## Danio rerio htra1a (Serine protease HTRA1A)

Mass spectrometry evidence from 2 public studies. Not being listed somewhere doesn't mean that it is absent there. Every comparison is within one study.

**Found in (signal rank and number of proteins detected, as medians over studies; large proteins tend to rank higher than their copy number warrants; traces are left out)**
PAC2 cells	rank 2700 of 6400 (1 study)
larval trunk	rank 3600 of 5700 (1 study)

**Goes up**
zebrafish PAC2 embryonic cell line cultured cells | day 14 (stationary phase) vs day 8 (exponential phase) | 2.2x (n=4)